Chlamydomonas reinhardtii CHLRE_12g498550v5, Magnesium-protoporphyrin IX methyltransferase C-terminal domain-containing protein

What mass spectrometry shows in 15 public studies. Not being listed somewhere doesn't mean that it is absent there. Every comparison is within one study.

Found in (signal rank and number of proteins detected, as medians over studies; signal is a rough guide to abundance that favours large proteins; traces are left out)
  cultured cells — #580 of 2600 (12 studies, middle half 510 to 700)

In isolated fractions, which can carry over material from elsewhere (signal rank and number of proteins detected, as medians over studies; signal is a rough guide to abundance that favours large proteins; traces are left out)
  cultured cells, thylakoid membranes — #200 of 1300 (1 study)
  cultured cells, membranes — #300 of 1800 (1 study)
  cilia — #320 of 1100 (1 study)

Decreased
  CP12 deletion vs wild type, at high CO2, in Chlamydomonas reinhardtii CC-4349 cells grown photoautotrophically: 1.7× (n=6)